Catechol sulfate

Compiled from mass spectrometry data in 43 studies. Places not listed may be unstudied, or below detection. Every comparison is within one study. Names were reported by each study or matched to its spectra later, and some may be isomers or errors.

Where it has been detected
blood plasma (Homo sapiens) — 12 studies
blood serum (Mus musculus) — 5 studies
blood serum (Homo sapiens) — 4 studies
urine (Homo sapiens) — 3 studies
blood plasma (Mus musculus) — 3 studies
skeletal muscle (Bos taurus) — 2 studies
lung (Mus musculus) — 2 studies
cecal contents (Mus musculus) — 2 studies
right ventricle (Rattus norvegicus) — 2 studies
blood serum (Canis lupus familiaris) — 1 study
scalp (Homo sapiens) — 1 study
blood serum (Homo sapiens with Plasmodium falciparum) — 1 study
liver (Homo sapiens) — 1 study
red blood cells (Homo sapiens) — 1 study
cerebrospinal fluid (Homo sapiens) — 1 study
blood plasma (Mus musculus with Plasmodium chabaudi) — 1 study
cecum (Mus musculus) — 1 study
heart (Mus musculus) — 1 study
colon mucosa (Mus musculus) — 1 study
stomach contents (Mus musculus) — 1 study
proximal small intestine contents (Mus musculus) — 1 study
mid small intestine contents (Mus musculus) — 1 study
distal small intestine contents (Mus musculus) — 1 study
bronchoalveolar lavage fluid (Mus musculus) — 1 study
gastrocnemius muscle (Mus musculus) — 1 study
CD8+ T cells (Mus musculus) — 1 study
rumen fluid (Ovis aries) — 1 study
blood plasma (Rattus norvegicus) — 1 study
feces (microbial community with Homo sapiens) — 1 study

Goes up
cranberry juice vs baseline — blood plasma of healthy young women — 4.7x (n=17)
cranberry juice vs apple juice — blood plasma of healthy young women — 3.4x (n=17)
bleomycin (2 weeks) vs saline — bronchoalveolar lavage fluid of adult male C57BL/6 mice — 3.7x (n=6)
bleomycin (4 weeks) vs saline — bronchoalveolar lavage fluid of adult male C57BL/6 mice — 3.2x (n=6)
pasture-finished vs grain-finished — cooked pectoralis profundus muscle of Black Angus cattle — 1.7x (n=18)

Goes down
obesity without neuropathy vs lean controls — blood plasma of obese adults vs blood plasma of lean adults without neuropathy — 2.1x (n=43)
saline placebo infusion 4 h vs before infusion — blood plasma of healthy adults with overweight or obesity — 1.8x (n=10)
high-dose glucagon infusion 71 h vs before infusion — blood plasma of healthy adults with overweight or obesity — 1.7x (n=10)
high-dose glucagon vs placebo, both at 71 h of infusion — blood plasma of healthy adults with overweight or obesity — 1.5x (n=10)
ozone vs air exposure, both on normal drinking water — serum of adult male C57BL/6J mice — 3.8x (n=8)
antibiotic cocktail vs normal drinking water, both exposed to air — serum of adult male C57BL/6J mice — 120x (n=7)
Plasmodium falciparum malaria vs before infection — serum of children — 2.3x (n=99)
8% hypoxia for 2 days vs normoxia — serum of mice — 5.9x (n=8)
offspring high-fat diet vs control diet, mothers on control diet — serum of adult male C57BL/6J mice — 6.2x (n=7)
ozone vs air, both on control water — lung tissue of adult male C57BL/6J mice — 4.1x (n=8)
antibiotics vs control water, both in air — lung tissue of adult male C57BL/6J mice — quantified only in water, air (n=7)
monocrotaline with vehicle vs control — right ventricular free wall of adult male rats — 2.1x (n=10)